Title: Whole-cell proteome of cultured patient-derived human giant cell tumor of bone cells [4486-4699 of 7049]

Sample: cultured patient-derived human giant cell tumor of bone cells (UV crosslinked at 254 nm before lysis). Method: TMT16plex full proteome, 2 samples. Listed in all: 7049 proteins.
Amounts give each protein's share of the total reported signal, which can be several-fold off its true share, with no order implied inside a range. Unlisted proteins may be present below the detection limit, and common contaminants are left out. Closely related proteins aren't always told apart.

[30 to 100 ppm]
Gene,Accession,Name
A0A096LP75,A0A096LP75,Protein LOC102723897
AAR2,Q9Y312,Protein AAR2 homolog
AFF4,Q9UHB7,AF4/FMR2 family member 4
AGPAT5,Q9NUQ2,1-acyl-sn-glycerol-3-phosphate acyltransferase epsilon
AGTRAP,Q6RW13,Type-1 angiotensin II receptor-associated protein
AP3M2,E5RJ52,AP-3 complex subunit mu-2
AP4E1,Q9UPM8,AP-4 complex subunit epsilon-1
APOO,H7C1U8,MICOS complex subunit
ATF6,P18850,Cyclic AMP-dependent transcription factor ATF-6 alpha
ATG2B,Q96BY7,Autophagy-related protein 2 homolog B
ATP7A,Q04656,Copper-transporting ATPase 1
ATRN,O75882,Attractin
B3GAT3,O94766,Galactosylgalactosylxylosylprotein 3-beta-glucuronosyltransferase 3
BACC1,Q8IXM2,BPTF-associated chromatin complex component 1
BRD1,O95696,Bromodomain-containing protein 1
BRI3BP,Q8WY22,BRI3-binding protein
BUB1,O43683,Mitotic checkpoint serine/threonine-protein kinase BUB1
C14orf159,H0YB09,"UPF0317 protein C14orf159, mitochondrial"
C3orf38,Q5JPI3,Uncharacterized protein C3orf38
C7orf50,C9JQV0,Cholesin
CA2,P00918,Carbonic anhydrase 2
CAMK1D,Q8IU85,Calcium/calmodulin-dependent protein kinase type 1D
CAMK4,Q16566,Calcium/calmodulin-dependent protein kinase type IV
CAND2,O75155,Cullin-associated NEDD8-dissociated protein 2
CASC3,O15234,Protein CASC3
CDK6,Q00534,Cyclin-dependent kinase 6
CEP192,Q8TEP8,Centrosomal protein of 192 kDa
CEP44,Q9C0F1,Centrosomal protein of 44 kDa
CERS6,Q6ZMG9,Ceramide synthase 6
CIAO2A,Q9H5X1,Cytosolic iron-sulfur assembly component 2A
CIR1,Q86X95,Corepressor interacting with RBPJ 1
CLCN7,P51798,H(+)/Cl(-) exchange transporter 7
COL8A1,P27658,Collagen alpha-1(VIII) chain
COLGALT2,Q5SXQ3,Procollagen galactosyltransferase 2
COX6B1,P14854,Cytochrome c oxidase subunit 6B1
COX7C,D6R9Z7,"Cytochrome c oxidase subunit 7C, mitochondrial"
CPNE2,Q96FN4,Copine-2
CPTP,Q5TA50,Ceramide-1-phosphate transfer protein
CRELD2,Q6UXH1,Protein disulfide isomerase CRELD2
CSNK1D,P48730,Casein kinase I isoform delta
CTDNEP1,I3L1D9,CTD nuclear envelope phosphatase 1
CTSZ,Q9UBR2,Cathepsin Z
CWC25,Q9NXE8,Pre-mRNA-splicing factor CWC25 homolog
CWF19L2,Q2TBE0,CWF19-like protein 2
DBI,A0A0A0MTI5,Acyl-CoA-binding protein
DDX51,Q8N8A6,ATP-dependent RNA helicase DDX51
DMXL1,F5H269,DmX-like protein 1
DNAJC25,Q9H1X3,DnaJ homolog subfamily C member 25
DOCK2,Q92608,Dedicator of cytokinesis protein 2
DTNBP1,A6NFV8,Dysbindin
EBP,C9J719,"3-beta-hydroxysteroid-Delta(8),Delta(7)-isomerase"
ELF1,A0A0U1RRL5,ETS-related transcription factor Elf-1
ELP6,C9IYN7,Elongator complex protein 6
ENPP4,Q9Y6X5,Bis(5'-adenosyl)-triphosphatase ENPP4
ESS2,Q96DF8,Splicing factor ESS-2 homolog
EXOC6,E7EW84,Exocyst complex component 6
FABP3,P05413,"Fatty acid-binding protein, heart"
FADS1,O60427,Acyl-CoA (8-3)-desaturase
FAM83G,A6ND36,Protein FAM83G
FARP2,H7C3M7,"FERM, RhoGEF and pleckstrin domain-containing protein 2"
FBXW9,Q5XUX1,F-box/WD repeat-containing protein 9
FCHSD1,Q86WN1,F-BAR and double SH3 domains protein 1
FKBP2,P26885,Peptidyl-prolyl cis-trans isomerase FKBP2
FOSL2,P15408,Fos-related antigen 2
FOXJ2,Q9P0K8,Forkhead box protein J2
GALNT3,E7EUL0,Polypeptide N-acetylgalactosaminyltransferase 3
GLE1,Q53GS7,mRNA export factor GLE1
GLT8D1,Q68CQ7,Glycosyltransferase 8 domain-containing protein 1
GMEB1,Q9Y692,Glucocorticoid modulatory element-binding protein 1
GNAQ,P50148,Guanine nucleotide-binding protein G(q) subunit alpha
GNPDA2,Q8TDQ7,Glucosamine-6-phosphate deaminase 2
GOLPH3L,Q5T5I6,Golgi phosphoprotein 3-like
GORAB,Q5T7V8,RAB6-interacting golgin
GPALPP1,A0A0A0MRI1,GPALPP motifs-containing protein 1
GPATCH11,Q8N954,G patch domain-containing protein 11
GPS2,I3L3Y9,G protein pathway suppressor 2
HAGH,H3BPK3,"Hydroxyacylglutathione hydrolase, mitochondrial"
HAUS2,Q9NVX0,HAUS augmin-like complex subunit 2
HDAC6,Q9UBN7,Protein deacetylase HDAC6
HELZ,J3QS41,Probable helicase with zinc finger domain
HINT1,P49773,Adenosine 5'-monophosphoramidase HINT1
HIRA,P54198,Protein HIRA
IFT25,Q9Y547,Intraflagellar transport protein 25 homolog
IFT70A,Q86WT1,Intraflagellar transport protein 70A
IFT88,Q13099,Intraflagellar transport protein 88 homolog
ING3,E7ET07,Inhibitor of growth protein
KAT2A,Q92830,Histone acetyltransferase KAT2A
KATNA1,O75449,Katanin p60 ATPase-containing subunit A1
KLHL42,F5H523,Kelch-like protein 42
KRT8,P05787,"Keratin, type II cytoskeletal 8"
LIPA,A0A0A0MT32,Lysosomal acid lipase/cholesteryl ester hydrolase
LPCAT1,Q8NF37,Lysophosphatidylcholine acyltransferase 1
LSM2,Q9Y333,U6 snRNA-associated Sm-like protein LSm2
LUC7L2,A0A0A6YYJ8,Putative RNA-binding protein Luc7-like 2
LYN,P07948,Tyrosine-protein kinase Lyn
MACROD1,Q9BQ69,ADP-ribose glycohydrolase MACROD1
MAPKAP1,Q9BPZ7,Target of rapamycin complex 2 subunit MAPKAP1
MCAT,Q8IVS2,"Malonyl-CoA-acyl carrier protein transacylase, mitochondrial"
MCM10,Q5T670,"MCM10 minichromosome maintenance deficient 10 (S. cerevisiae), isoform CRA_b"
MED4,Q5T911,Mediator of RNA polymerase II transcription subunit 4
METTL16,I3L362,Methyltransferase-like protein 16
METTL8,B3KW44,Methyltransferase-like protein 8
MGRN1,K7EIM7,E3 ubiquitin-protein ligase MGRN1
MIF4GD,A9UHW6,MIF4G domain-containing protein
MIS12,Q9H081,Protein MIS12 homolog
MLLT1,Q03111,Protein ENL
MMP2,P08253,72 kDa type IV collagenase
MOSPD2,Q8NHP6,Motile sperm domain-containing protein 2
MPLKIP,Q8TAP9,M-phase-specific PLK1-interacting protein
MTSS1L,A0A087WXN9,MTSS1-like protein
MTX3,Q5HYI7,Metaxin-3
NEFL,P07196,Neurofilament light polypeptide
NFAT5,O94916,Nuclear factor of activated T-cells 5
NME6,A0A0C4DG91,Nucleoside diphosphate kinase
NRBF2,Q96F24,Nuclear receptor-binding factor 2
NSL1,Q96IY1,Kinetochore-associated protein NSL1 homolog
NTMT1,Q9BV86,N-terminal Xaa-Pro-Lys N-methyltransferase 1
NUDT12,E7EM93,Peroxisomal NADH pyrophosphatase NUDT12
NUDT16,Q96DE0,U8 snoRNA-decapping enzyme
NUDT16L1,K7EIN2,Protein syndesmos
OPHN1,O60890,Oligophrenin-1
ORC6,Q9Y5N6,Origin recognition complex subunit 6
PDE5A,O76074,"cGMP-specific 3',5'-cyclic phosphodiesterase"
PHF20L1,A0A0A0MQS0,PHD finger protein 20-like protein 1
PIK3CB,P42338,"Phosphatidylinositol 4,5-bisphosphate 3-kinase catalytic subunit beta isoform"
PJA2,O43164,E3 ubiquitin-protein ligase Praja-2
PPP2R5E,Q16537,Serine/threonine-protein phosphatase 2A 56 kDa regulatory subunit epsilon isoform
PPT2,A0A024RCQ8,"HCG1999928, isoform CRA_a"
PRDM2,Q13029,PR domain zinc finger protein 2
PRMT9,Q6P2P2,Protein arginine N-methyltransferase 9
PRPF38A,Q8NAV1,Pre-mRNA-splicing factor 38A
PTBP3,O95758,Polypyrimidine tract-binding protein 3
PTP4A2,Q12974,Protein tyrosine phosphatase type IVA 2
PTPN12,Q05209,Tyrosine-protein phosphatase non-receptor type 12
QPRT,Q15274,Nicotinate-nucleotide pyrophosphorylase [carboxylating]
QRSL1,Q9H0R6,"Glutamyl-tRNA(Gln) amidotransferase subunit A, mitochondrial"
RAB33B,Q9H082,Ras-related protein Rab-33B
RAB4B,P61018,Ras-related protein Rab-4B
RABEPK,Q7Z6M1,Rab9 effector protein with kelch motifs
RALA,P11233,Ras-related protein Ral-A
RAP1A,P62834,Ras-related protein Rap-1A
RNF2,Q99496,E3 ubiquitin-protein ligase RING2
RNF34,Q969K3,E3 ubiquitin-protein ligase RNF34
RTN4IP1,Q8WWV3,"NAD(P)H oxidoreductase RTN4IP1, mitochondrial"
SAAL1,E9PRZ1,Protein SAAL1
SDF2L1,Q9HCN8,Stromal cell-derived factor 2-like protein 1
SETD1A,O15047,Histone-lysine N-methyltransferase SETD1A
SGTA,O43765,Small glutamine-rich tetratricopeptide repeat-containing protein alpha
SIRT2,A0A087WYM3,NAD-dependent protein deacetylase sirtuin-2
SLC25A46,Q96AG3,Mitochondrial outer membrane protein SLC25A46
SLC7A1,P30825,High affinity cationic amino acid transporter 1
SLC9A1,P19634,Sodium/hydrogen exchanger 1
SLIT2,O94813,Slit homolog 2 protein
SMURF2,Q9HAU4,E3 ubiquitin-protein ligase SMURF2
SMYD4,I3L428,SET and MYND domain-containing protein 4
SNX29,Q8TEQ0,Sorting nexin-29
SNX8,Q9Y5X2,Sorting nexin-8
SORBS1,Q9BX66,Sorbin and SH3 domain-containing protein 1
SPC24,Q8NBT2,Kinetochore protein Spc24
SPOUT1,Q5T280,28S rRNA (uridine-N(3))-methyltransferase
STX2,P32856,Syntaxin-2
SYNPO2,H0Y9Y3,Synaptopodin-2
TAF5L,O75529,TAF5-like RNA polymerase II p300/CBP-associated factor-associated factor 65 kDa subunit 5L
TAF7,Q15545,Transcription initiation factor TFIID subunit 7
TAMM41,Q96BW9,"Phosphatidate cytidylyltransferase, mitochondrial"
TAX1BP3,O14907,Tax1-binding protein 3
TBC1D1,Q86TI0,TBC1 domain family member 1
TBC1D24,Q9ULP9,TBC1 domain family member 24
TBP,P20226,TATA-box-binding protein
TGFB1,P01137,Transforming growth factor beta-1 proprotein
TGFB2,P61812,Transforming growth factor beta-2 proprotein
TNRC6A,H7C269,Trinucleotide repeat-containing gene 6A protein
TOMM20,Q15388,Mitochondrial import receptor subunit TOM20 homolog
TOP3B,H0Y6W0,DNA topoisomerase
TRAPPC2L,A0A0B4J294,Trafficking protein particle complex subunit 2-like protein
TSEN34,A0A024R4N9,tRNA-splicing endonuclease subunit Sen34
TTC13,Q8NBP0,Tetratricopeptide repeat protein 13
TUBGCP4,Q9UGJ1,Gamma-tubulin complex component 4
TUSC3,A0A0A0MTC2,Tumor suppressor candidate 3
TVP23C-CDRT4,A0A0A6YYB9,Golgi apparatus membrane protein TVP23 homolog
UPP1,Q16831,Uridine phosphorylase 1
UQCC1,Q9NVA1,Ubiquinol-cytochrome c reductase complex assembly factor 1
UTP23,Q9BRU9,rRNA-processing protein UTP23 homolog
VKORC1L1,Q8N0U8,Vitamin K epoxide reductase complex subunit 1-like protein 1
VPS37A,Q8NEZ2,Vacuolar protein sorting-associated protein 37A
VPS72,Q15906,Vacuolar protein sorting-associated protein 72 homolog
WDR37,Q9Y2I8,WD repeat-containing protein 37
WDR61,H0YN81,WD repeat-containing protein 61
WWP2,O00308,NEDD4-like E3 ubiquitin-protein ligase WWP2
YJU2,Q9BW85,Splicing factor YJU2
ZFYVE19,H3BRF9,Abscission/NoCut checkpoint regulator
ZKSCAN1,P17029,Zinc finger protein with KRAB and SCAN domains 1
ZMYND11,A0A0A0MRY2,Zinc finger MYND domain-containing protein 11
ZNF451,E9PH99,E3 SUMO-protein ligase ZNF451

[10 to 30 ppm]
Symbol,Accession,Name
ACAD11,Q709F0,Acyl-CoA dehydrogenase family member 11
ALG8,Q9BVK2,"Dolichyl pyrophosphate Glc1Man9GlcNAc2 alpha-1,3-glucosyltransferase"
AP3B2,Q13367,AP-3 complex subunit beta-2
BCAS3,K7ESE9,Breast carcinoma-amplified sequence 3
C7orf25,Q9BPX7,UPF0415 protein C7orf25
DAP,P51397,Death-associated protein 1
DENND1A,A0A0A0MS49,DENN domain-containing protein 1A
E7EQ34,E7EQ34,Golgi SNAP receptor complex member 2
ERCC4,Q92889,DNA repair endonuclease XPF
FIP1L1,Q6UN15,Pre-mRNA 3'-end-processing factor FIP1
MED25,A0A087X0Q3,Mediator of RNA polymerase II transcription subunit 25
MRTFA,A0A087WU73,MKL/myocardin-like protein 1
MUL1,Q969V5,Mitochondrial ubiquitin ligase activator of NFKB 1
PCDHGB5,Q9Y5G0,Protocadherin gamma-B5
PDCD2,F5H4V9,Programmed cell death protein 2
PUS3,Q9BZE2,tRNA pseudouridine(38/39) synthase
REPIN1,C9JYJ8,Replication initiator 1
STAT5B,P51692,Signal transducer and activator of transcription 5B
TMEM165,Q9HC07,Putative divalent cation/proton antiporter TMEM165
TYW3,Q6IPR3,tRNA wybutosine-synthesizing protein 3 homolog